## tRNA (guanosine(18)-2'-O)-methyltransferase TARBP1 (TARBP1), Homo sapiens

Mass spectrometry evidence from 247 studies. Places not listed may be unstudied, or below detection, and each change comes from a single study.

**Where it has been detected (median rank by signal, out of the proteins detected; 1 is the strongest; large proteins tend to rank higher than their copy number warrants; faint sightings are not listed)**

A375R cells: #960 of 5600 (1 study)
AML cells: #1900 of 6000 (3 studies, 630 to 3600)
D283 Med cells: #2500 of 9600 (1 study)
OCI-AML3 cells: #1900 of 5200 (2 studies, 1700 to 2200)
cultured breast cell line: #2300 of 6900 (1 study)
skin fibroblasts: #1900 of 4900 (2 studies, 1100 to 2700)
SCaBER cells: #2000 of 5400 (1 study)
oocytes: #1200 of 1900 (1 study)
Flp-In T-REx 293 cells: #2600 of 8300 (1 study)
MD55A3 cells: #2500 of 7700 (1 study)
HCCLM3 cells: #2200 of 5800 (1 study)
OCI-AML2 cells: #2100 of 5200 (2 studies, 1900 to 2300)
HL-60 cells: #2300 of 5700 (3 studies, 1500 to 2400)
KG-1 cells: #2400 of 6000 (1 study)
K029A cells: #2400 of 6300 (1 study)
THP-1 cells: #2400 of 6100 (6 studies, 1800 to 4200)
2-cell embryo: #2400 of 6100 (1 study)
colorectal cancer organoids: #2500 of 6200 (1 study)
THP-1 macrophages (Homo sapiens with Vaccinia virus): #2700 of 7200 (1 study)
RT-112 cells: #1600 of 2600 (1 study)
HEK293T cells (Homo sapiens with Severe acute respiratory syndrome coronavirus 2): #2400 of 5200 (1 study)
MV4-11 cells: #2800 of 6700 (5 studies, 2100 to 4500)
Flp-In 293 cells: #3000 of 7700 (1 study)
PLB-985 cells: #2600 of 5900 (1 study)
MOLM-13 cells: #3000 of 7600 (2 studies, 2100 to 3900)
THP-1 macrophages: #2900 of 7100 (1 study)
RS4;11 cells: #2700 of 5800 (1 study)
colon organoids: #2100 of 3300 (1 study)
OCI-AML5 cells: #2800 of 5900 (1 study)
MDA-MB-468 cells: #3000 of 6700 (3 studies, 3000 to 3400)
EOL-1 cells: #2800 of 5900 (1 study)
T-REx-293 cells: #3100 of 7100 (2 studies, 2800 to 3500)
germinal vesicle oocytes: #2900 of 6000 (1 study)
HEK293T cells: #3300 of 7100 (21 studies, middle half 2600 to 3800)
1321N1 cells: #4100 of 11000 (1 study)
sperm: #2800 of 5000 (1 study)
T47D cells: #3000 of 5600 (1 study)
PANC-1 cells: #3400 of 7200 (4 studies, 3200 to 4400)
ML-2 cells: #3100 of 5800 (1 study)
SCC13 cells: #2700 of 4400 (1 study)
Huh7 xenograft tumor (Homo sapiens with Mus musculus): #2800 of 4400 (1 study)
melanoma: #3600 of 7300 (1 study)
NB4 cells: #3300 of 6000 (1 study)
UT-7 cells: #3200 of 5900 (1 study)
breast tumor: #3500 of 6700 (1 study)
neutrophils: #3000 of 5000 (1 study)
liver sinusoidal endothelial cells: #3500 of 6800 (1 study)
SW620 cells: #3500 of 6800 (3 studies, 3500 to 4300)
T-ALL cells: #3700 of 7500 (1 study)
OVSAHO cells: #3000 of 5000 (1 study)
iPSC-derived cardiac cells: #3600 of 6800 (1 study)
SUM159PT cells: #3300 of 6000 (2 studies, 2800 to 3900)
LPS141 cells: #3500 of 6600 (1 study)
HEK293 Flp-In cells: #4000 of 8400 (1 study)
A375 cells: #3500 of 6500 (8 studies, middle half 3400 to 4000)
Jurkat cells: #3600 of 6800 (9 studies, middle half 3300 to 3900)
SK-BR-3 cells: #3300 of 5600 (1 study)
SEM cells: #4000 of 8100 (1 study)
A549 cells (Homo sapiens with Simian adenovirus Y25 with Severe acute respiratory syndrome coronavirus 2): #3500 of 6400 (1 study)
ME-1 cells: #3300 of 5800 (1 study)
LNCaP cells: #4100 of 8800 (1 study)
pancreatic cancer cells: #3700 of 7000 (2 studies, 2400 to 5100)
U937 cells: #3500 of 6100 (4 studies, 2500 to 4300)
PSN1 cells: #4200 of 8900 (1 study)
TEX cells: #3700 of 6800 (1 study)
KG-1a cells: #3500 of 6000 (1 study)
MIA PaCa-2 cells: #3800 of 7000 (3 studies, 3600 to 5800)
lymphoma cell lines: #4400 of 9100 (1 study)
bone marrow mesenchymal stem cells: #3400 of 5500 (2 studies, 2100 to 4700)
BT-20 cells: #4100 of 8100 (1 study)
lung: #4600 of 9800 (2 studies, 3600 to 5600)
BT-474 cells: #3500 of 5600 (1 study)
prostate cancer organoids: #4000 of 7100 (1 study)
CaOV3 cells: #3400 of 5000 (1 study)
HEK293 cells: #4000 of 7100 (26 studies, middle half 3000 to 4500)
pancreatic tumor: #4400 of 8200 (2 studies, 3800 to 4900)
A549 cells (Homo sapiens with Human adenovirus C serotype 5): #3600 of 5600 (1 study)
HT-29 cells: #4600 of 9100 (3 studies, 3700 to 5600)
HepG2 cells: #4300 of 7900 (6 studies, 3600 to 5400)
MCF10A cells: #4100 of 7300 (4 studies, 1600 to 5200)
LS180 cells: #5000 of 11000 (1 study)
MM1 cells: #3700 of 5900 (1 study)
KURAMOCHI cells: #3500 of 5100 (1 study)
MDA-MB-231 cells: #3600 of 5600 (3 studies, 2300 to 5800)
QBI-293 cells: #4100 of 7000 (1 study)
cancer cell lines: #4200 of 7300 (1 study)
HMy2.C1R cells: #4300 of 7700 (1 study)
SKM-1 cells: #3800 of 6000 (1 study)
NCI-H660 cells: #4800 of 9500 (1 study)
intestinal epithelial cell monolayers: #3600 of 5500 (1 study)
colorectal tumor: #4400 of 8000 (2 studies, 4000 to 4800)
OCI-Ly1 cells: #4400 of 7900 (1 study)
glioma stem cells: #4100 of 7000 (1 study)
A549 cells: #4300 of 7400 (9 studies, middle half 4100 to 4500)
MDA-MB-231-LM2 cells: #3700 of 5600 (1 study)
22Rv1 cells: #4200 of 7000 (2 studies, 3700 to 4700)
prostate cancer cells: #4600 of 8400 (2 studies, 4600 to 4700)
A549-ACE2 cells (Homo sapiens with Severe acute respiratory syndrome coronavirus 2): #3800 of 5700 (1 study)
SIG-M5 cells: #3900 of 5800 (1 study)
OE33 cells: #3800 of 5500 (1 study)
NCI-H929 cells: #4700 of 8500 (1 study)
iPSC-derived cardiomyocytes: #4800 of 8800 (2 studies, 2800 to 6800)
PL-21 cells: #3900 of 5700 (1 study)
A673 cells: #4100 of 6300 (1 study)
Panc 10.05 cells: #3800 of 5500 (1 study)
cervical squamous cell carcinoma cells: #4100 of 6300 (1 study)
COR-L24 cells: #4800 of 8500 (1 study)
AsPC-1 cells: #4200 of 6700 (1 study)
BE(2)-C cells: #4500 of 7400 (1 study)
HT-1080 cells: #4700 of 8200 (1 study)
KYSE-270 cells: #4700 of 8300 (1 study)
SW480 cells: #4600 of 7900 (3 studies, 4100 to 4800)
Ramos cells: #4300 of 6800 (1 study)
endothelial colony forming cells: #4800 of 8300 (1 study)
HAP1 cells: #4800 of 8500 (3 studies, 1400 to 5800)
GP2d cells: #4100 of 6200 (1 study)
Huh7 cells (Homo sapiens with MERS coronavirus): #4400 of 6900 (1 study)
peripheral blood leukemia cells: #4000 of 5800 (1 study)
Huh7 cells: #4900 of 8700 (4 studies, 3500 to 5600)
kidney: #4200 of 6400 (1 study)
ovarian clear cell carcinoma cells: #4200 of 6100 (1 study)
A2780 cells: #4600 of 7600 (2 studies, 4600 to 4700)
SW1463 cells: #5000 of 8600 (1 study)
NALM-6 cells: #4800 of 8100 (1 study)
CD4+ T cells: #4800 of 7700 (2 studies, 4300 to 5200)
SW1990 cells: #4600 of 7000 (1 study)
CD34+ hematopoietic stem/progenitor cells: #4600 of 7000 (1 study)
KM12 cells: #4500 of 6700 (1 study)
umbilical vein endothelial cells: #4400 of 6500 (1 study)
MEL202 R625G-DEG cells: #4900 of 7900 (1 study)
K562 cells: #5000 of 8100 (5 studies, 2400 to 5600)
MCF7 cells: #5100 of 8600 (3 studies, 4800 to 5300)
jejunal enteroids: #4500 of 6700 (1 study)
enteroids: #4400 of 6300 (1 study)
CD8+ CAR-T cells: #4400 of 6400 (1 study)
placenta barrier model: #4700 of 7000 (1 study)
293T cells: #4800 of 7600 (1 study)
A549-hACE2 cells (Homo sapiens with Severe acute respiratory syndrome coronavirus 2): #4600 of 6700 (1 study)
293T cells (Homo sapiens with Severe acute respiratory syndrome coronavirus 2): #4900 of 7600 (1 study)
cholangiocytes: #4900 of 7500 (1 study)
trophectoderm-like cells: #5200 of 8600 (1 study)
A549-hACE2 cells: #4600 of 6700 (1 study)
osteoblasts: #4800 of 7100 (1 study)
induced pluripotent stem cells: #5100 of 8000 (4 studies, 4500 to 5300)
leukemic stem/progenitor cells: #5000 of 7800 (1 study)
SK-N-BE(2) cells: #5000 of 7600 (1 study)
TT cells: #5300 of 8100 (1 study)
HaCaT cells: #5600 of 9000 (2 studies, 5400 to 5700)
JJN-3 cells: #5400 of 8400 (1 study)
PC-3 cells: #5600 of 9000 (1 study)
Huh7 cells (Homo sapiens with Severe acute respiratory syndrome coronavirus 2): #5200 of 7600 (1 study)
cultured cancer cells: #5600 of 8300 (1 study)
mobilized peripheral blood CD34+ cells: #5600 of 8300 (1 study)
SK-MEL-28 cells: #6400 of 11000 (1 study)
ovarian tumor: #5800 of 8900 (1 study)
OPM-2 cells: #5600 of 8100 (1 study)
iPSC-derived macrophages: #6000 of 9100 (1 study)
kidney tubular epithelial cells: #6100 of 9200 (1 study)
A549 cells (Homo sapiens with Influenza A virus): #5900 of 8800 (2 studies, 5700 to 6200)
SH-SY5Y cells: #6300 of 9500 (2 studies, 5900 to 6600)
HCT116 cells: #7300 of 11000 (1 study)
Merkel cell carcinoma xenograft tumor (Homo sapiens with Mus musculus): #7300 of 11000 (1 study)

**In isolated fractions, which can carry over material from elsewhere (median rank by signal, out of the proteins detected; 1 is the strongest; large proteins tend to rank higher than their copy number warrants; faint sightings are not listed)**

HEK293 cells, polysome fractions 9-10: #450 of 2900 (1 study)

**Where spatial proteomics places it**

cytosol, including cytoskeleton: HCC827 cells, MCF7 cells, NCI-H322 cells
cytosol: NCI-H1975 cells, HEK293 cells

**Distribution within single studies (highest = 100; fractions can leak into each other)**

HCC70 cells 100, HCC1569 cells 100, HCC1954 cells 94, SK-BR-3 cells 76, down to MCF7 cells 51
HCC2157 cells 100, MDA-MB-468 cells 58, MDA-MB-453 cells 50, HCC1599 cells 48, down to MDA-MB-231 cells 29
OCI-AML3 cells 100, OCI-AML2 cells 82, MOLM-13 cells 70, HL-60 cells 62, down to Kasumi-1 cells 6
697 cells 100, SUP-B15 cells 89, P12-ICHIKAWA cells 75, LC4-1 cells 69, down to BE-13 cells 21
HEK293T cells 100, Jurkat cells 95, CAL-33 cells 62, SK-N-AS cells 32
HEK293T cells 100, RPE1 cells 35, U2OS cells 8, HCT116 cells 5
PANC-1 cells 100, Panc 10.05 cells 57, AsPC-1 cells 56, SW1990 cells 42, down to MIA PaCa-2 cells 12

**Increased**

human 22Rv1 prostate cancer cells vs human RWPE-1 benign prostate epithelial cells | 22Rv1 prostate cancer cells vs benign RWPE-1 cells, both in MEM | 1.5-fold (n=3)
BRAF-inhibitor-resistant human A375R melanoma cells selected with PLX4032 | CR-1-31-B (10 nM, 36 h) vs DMSO | 2-fold (n=4)
primary B cells isolated from human peripheral blood and cultured | EBV infection (4 days) vs uninfected | 1.4-fold (n=3)
primary B cells isolated from human peripheral blood and cultured | EBV infection (7 days) vs uninfected | 1.4-fold (n=3)
primary B cells isolated from human peripheral blood and cultured | EBV infection (14 days) vs uninfected | 1.5-fold (n=3)
FACS-sorted erythroid cells from in vitro differentiation of human CD34+ hematopoietic stem and progenitor cells | orthochromatic stage vs polychromatophilic stage | 2.6-fold (n=4)
AIFM1 complex size-exclusion fractions (100-200 kDa) of lysates from human HEK293T cells | AIFM1 knockout vs wild type | quantified only in AIFM1 KO (n=4)
human induced pluripotent stem cells 201B7 vs human dermal fibroblasts HDF1388 in culture | iPSC 201B7 vs parental dermal fibroblasts | 2.3-fold (n=3)
NP-40-soluble proteins of human K562 cells | heat shock (0 h recovery) vs mock shock | 1.8-fold (n=3)
NP-40-soluble proteins of human K562 cells | heat shock (2 h recovery) vs mock shock | 1.4-fold (n=3)
human MCF7 breast cancer cells | long-term estrogen deprivation vs parental regular medium | 1.7-fold (n=3)
human high-grade serous ovarian cancer cells | BCL2 inhibitor (72 h) vs DMSO | 1.5-fold (n=3)
human PC3 prostate cancer cells vs human RWPE-1 benign prostate epithelial cells | PC3 prostate cancer cells vs benign RWPE-1 cells, both in MEM | 1.6-fold (n=3)
human SKOV3-IP1 ovarian cancer cells | 500 nM decitabine vs untreated | 1.9-fold (n=3)
human SW620 colorectal adenocarcinoma cells vs human SW480 colorectal adenocarcinoma cells | SW620 vs SW480 cells | 1.5-fold (n=3)

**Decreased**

embryoid bodies differentiated from human H9 embryonic stem cells vs human H9 embryonic stem cells | embryoid body differentiation vs undifferentiated stem cells | 1.6-fold (n=3)
patient-derived GNS166 glioma stem cells cultured as adherent neural stem cell cultures | 5 µM FRB44 vs untreated | 1.8-fold (n=4)
human HEK293 cells | COX6B1 knockout vs wild type | 2.6-fold (n=3)
human HEK293 cells | ATP5F1B knockout vs wild type | 2-fold (n=3)
human HEK293 cells | SDHA knockout vs control | 2-fold (n=3)
human HEK293 wild-type cells | hypoxia (1% O2, 1 week) vs normoxia (21% O2) | 1.7-fold (n=3)
human HEK293T cells | chronic heat stress 39 °C for 1 day vs 37 °C, Hsp90α knockout | 1.6-fold (n=3)
human HEK293T cells | chronic heat stress 39 °C for 4 days vs 37 °C, Hsp90α knockout | 1.9-fold (n=3)
human HEK293T cells | chronic heat stress 39 °C for 4 days vs 37 °C, Hsp90β knockout | 1.6-fold (n=3)
human HEK293T cells | DMAC1 knockout vs wild type | 1.9-fold (n=3)
human HEK293T cells | NDUFS2 knockout vs wild type | 1.7-fold (n=3)
CD34-positive hematopoietic stem cells from mobilized peripheral blood of healthy donors, expanded in vitro | 14 days on 3D PDMS scaffolds vs day 0 | 1.6-fold (n=4)
human HL-60 clone 15 cells | sodium butyrate (0.5 mM, 5 days) vs undifferentiated | 2-fold (n=4)
proliferative early-passage human IMR90 lung fibroblasts | Inflachromene (5 days) vs untreated | 1.6-fold (n=3)
proliferative early-passage human IMR90 lung fibroblasts | DMAG-17 (3 days) vs untreated | 2.3-fold (n=3)
human hiPSC-derived Ngn2-induced neurons vs human hiPSCs | Ngn2-induced neurons (18 days) vs hiPSCs | 7-fold (n=2)
H9 human embryonic stem cells differentiating into induced neurons by NGN2 induction | day 1 vs day 0 of neuronal differentiation | 1.6-fold (n=2)
H9 human embryonic stem cells differentiating into induced neurons by NGN2 induction | day 2 vs day 0 of neuronal differentiation | 1.5-fold (n=2)
H9 human embryonic stem cells differentiating into induced neurons by NGN2 induction | day 4 vs day 0 of neuronal differentiation | 1.7-fold (n=2)
H9 human embryonic stem cells differentiating into induced neurons by NGN2 induction | day 6 vs day 0 of neuronal differentiation | 3-fold (n=2); this study has 3 more such comparisons
human iPSC-derived cells carrying doxycycline-inducible NGN2, cultured feeder-free | day 7 of neuronal induction vs undifferentiated iPSCs | quantified only in iPSC (n=3)
human iPSC-derived cells carrying doxycycline-inducible NGN2, cultured feeder-free | day 14 of neuronal induction vs undifferentiated iPSCs | quantified only in iPSC (n=3)
human KOLF2.1J iPSCs differentiated into neurons in culture | day 3 of neuronal differentiation vs undifferentiated iPSCs | 1.9-fold (n=5)
human Ff-I01 iPSCs differentiated into hepatocyte-like cells in 2D culture | day 7 of differentiation vs day 0 iPSCs | 3.7-fold (n=3)
human Ff-I01 iPSCs differentiated into hepatocyte-like cells in 2D culture | day 9 of differentiation vs day 0 iPSCs | 3.4-fold (n=3)
human Ff-I01 iPSCs differentiated into hepatocyte-like cells in 2D culture | day 11 of differentiation vs day 0 iPSCs | 2.9-fold (n=3)
human Ff-I01 iPSCs differentiated into hepatocyte-like cells in 2D culture | day 13 of differentiation vs day 0 iPSCs | 2.8-fold (n=3); this study has 2 more such comparisons
human jejunal enteroids derived from adult stem cells | apical-out suspension culture vs Matrigel culture, both in differentiation medium for 6 days | 5.7-fold (n=4)
human LNCaP cells grown in charcoal-stripped serum medium | 10 nM R1881 vs ethanol vehicle | 1.7-fold (n=3)
human MCF10A cells | TGF-β1 (10 days) vs untreated | 1.5-fold (n=2)
human OPM2 multiple myeloma cells | 3 nM carfilzomib (16 h) vs DMSO | 1.6-fold (n=3)
human PC3 cells | compound T (48 h) vs DMSO | 1.5-fold (n=3)
human PSN1 pancreatic cancer cells | JNJ-64619178 plus indisulam (96 h) vs DMSO | 1.6-fold (n=8)
human ReNcell neural stem cells differentiated into neurons | day 3 vs day 0 of neuronal induction, 2D culture | 1.8-fold (n=2)
human ReNcell neural stem cells differentiated into neurons | day 8 vs day 0 of neuronal induction, 2D culture | 2.3-fold (n=2)
human ReNcell neural stem cells differentiated into neurons | day 18 vs day 0 of neuronal induction, 2D culture | 2.1-fold (n=2)
human SH-SY5Y neuroblastoma cells | differentiation for 10 days vs undifferentiated, wild type | 2.3-fold (n=3)
PMA-differentiated human THP-1 macrophages vs human THP-1 cells | PMA-differentiated M0 macrophages vs undifferentiated THP-1 monocytes | 2.8-fold (n=3)

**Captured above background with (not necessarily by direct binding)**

anti-GFP pull-downs from human HEK293 cells | GFP-NRBP1 pull-down vs wild-type cells (no GFP), untreated | 3.2-fold (n=5, technical repeats)
anti-GFP pull-downs from human HEK293 cells | GFP-NRBP1 pull-down vs wild-type cells (no GFP), both treated with 0.5 M sorbitol for 30 min | 2.8-fold (n=5, technical repeats)
pull-downs from the nuclear fraction of DSP-crosslinked human HEK293-F cells | anti-CCT3 IP vs mock IgG IP, nuclear fraction | quantified only in nucleus CCT3 (n=4)
anti-GFP BiCAP pull-downs from human HEK293T cells co-expressing V1 and V2 constructs | FAM134B BiCAP pull-down vs control vector pull-down | 2.4-fold (n=3)
anti-GFP BiCAP pull-downs from human HEK293T cells co-expressing V1 and V2 constructs | FAM134B BiCAP pull-down vs control vector pull-down, both with Torin 1 | 2.5-fold (n=3)
Strep-Tactin pull-downs from human HEK293T cells | AKAP2 pull-down vs empty vector pull-down | quantified only in AKAP2 bait (n=3)
XO44 probe pull-downs from human MV4-11 cells | 1 µM XO44 probe vs no probe (DMSO only) | 3-fold (n=2)
RIME chromatin pull-downs from human VCaP cells | SUMO2/3 pull-down vs IgG control pull-down, vehicle-treated | quantified only in SUMO DMSO vehicle (n=3)

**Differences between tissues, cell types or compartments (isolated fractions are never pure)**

Homo sapiens CD4+ T cells | nucleus vs cytosol, resting cells | 2.5-fold lower (n=3)
Homo sapiens CD4+ T cells | membrane/organelle fraction vs cytosol, resting cells | 2.5-fold lower (n=3)
Homo sapiens | HT-29 cells vs iPSCs | 2.4-fold higher (n=3)